# Drosophila melanogaster Spt-I, Serine palmitoyltransferase 1

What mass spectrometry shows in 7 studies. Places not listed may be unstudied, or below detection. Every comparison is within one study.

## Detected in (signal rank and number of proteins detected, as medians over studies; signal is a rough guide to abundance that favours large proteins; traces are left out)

- S2R+ cells [rank 1300 of 4200 (1 study)]
- larva [rank 2200 of 5000 (1 study)]
- prepupa [rank 3100 of 6900 (1 study)]
- testis [rank 3100 of 5700 (1 study)]

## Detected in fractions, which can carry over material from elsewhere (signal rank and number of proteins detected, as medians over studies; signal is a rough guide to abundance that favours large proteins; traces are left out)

- S2 cells, lipid droplets [rank 710 of 4100 (1 study)]
- L2-4 cells, membranes [rank 710 of 3900 (1 study)]
- L2-4 cells, soluble nuclear extract [rank 1000 of 3800 (1 study)]
- L2-4 cells, final pellet [rank 990 of 3300 (1 study)]

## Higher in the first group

- P. entomophila infection (16 h) vs uninfected — dissected guts of adult female Drosophila melanogaster — 1.8x (n=5)

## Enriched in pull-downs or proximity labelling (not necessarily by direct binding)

- dSTING-MiniTurbo pull-down vs EGFP control — streptavidin pull-downs of biotinylated proteins from Drosophila S2 cells — 2.2x (n=6)